Title: ilvB Acetolactate synthase, Pseudomonas putida

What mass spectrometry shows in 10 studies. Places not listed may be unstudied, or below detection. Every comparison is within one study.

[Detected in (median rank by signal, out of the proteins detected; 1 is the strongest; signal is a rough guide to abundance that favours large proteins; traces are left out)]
cultured cells [rank 160 of 1900 (10 studies, middle half 140 to 170)]

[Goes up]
isoprenol vs no isoprenol [Pseudomonas putida KT2440 strain HGL0638 cultured in M9 glucose medium]: 1.6x (n=3)
isoprenol vs no isoprenol [Pseudomonas putida KT2440 strain HGL0640 cultured in M9 glucose medium]: 3x (n=3)
acetate vs glucose as carbon source [Pseudomonas putida KT2440 wild-type strain cultures]: 1.5x (n=3)
glucose with acetate vs glucose alone [Pseudomonas putida KT2440 wild-type strain cultures]: 1.8x (n=3)

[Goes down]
evolved strain LSM1 vs parental strain JE3692, both in high sugar mixture medium [cells of engineered Pseudomonas putida KT2440 strains]: 1.7x (n=4)
CRISPRi of PP_0812, PP_4189 vs control strain [Pseudomonas putida KT2440 isoprenol-producing CRISPRi strains]: 1.9x (n=3)
CRISPRi of PP_0813, PP_0814, PP_1769 vs control strain [Pseudomonas putida KT2440 isoprenol-producing CRISPRi strains]: 1.9x (n=3)
CRISPRi of PP_0813, PP_0814 vs control strain [Pseudomonas putida KT2440 isoprenol-producing CRISPRi strains]: 1.6x (n=3)